## Sus scrofa PRPF31, U4/U6 small nuclear ribonucleoprotein Prp31

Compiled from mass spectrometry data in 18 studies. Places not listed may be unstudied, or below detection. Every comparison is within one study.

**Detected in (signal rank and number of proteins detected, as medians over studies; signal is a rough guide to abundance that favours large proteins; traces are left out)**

* granulosa cells: rank 820 of 3700 (2 studies, 530 to 1100)
* pancreatic ductal organoids: rank 1900 of 8300 (1 study)
* pancreas: rank 1900 of 6500 (2 studies, 1400 to 2400)
* endometrium: rank 1800 of 5100 (1 study)
* peripheral blood mononuclear cells: rank 1400 of 2800 (1 study)
* lung: rank 1900 of 4600 (1 study)
* anterior pituitary cells: rank 2300 of 6400 (1 study)
* liver: rank 2200 of 5600 (1 study)
* proximal colon: rank 1900 of 3500 (1 study)
* airway leukocytes: rank 1600 of 2400 (1 study)
* left atrium: rank 2600 of 5200 (1 study)
* lung: rank 2300 of 4200 (2 studies, 1600 to 3000)
* lung lower lobe: rank 2100 of 3200 (1 study)
* lung upper lobe: rank 2000 of 2900 (1 study)
* right atrium: rank 2700 of 5200 (1 study)
* right ventricle: rank 2700 of 5000 (1 study)
* left ventricle: rank 2600 of 5000 (1 study)
* kidney: rank 2200 of 3300 (1 study)
* longissimus dorsi muscle: rank 2900 of 5100 (1 study)
* pituitary gland: rank 3300 of 6400 (1 study)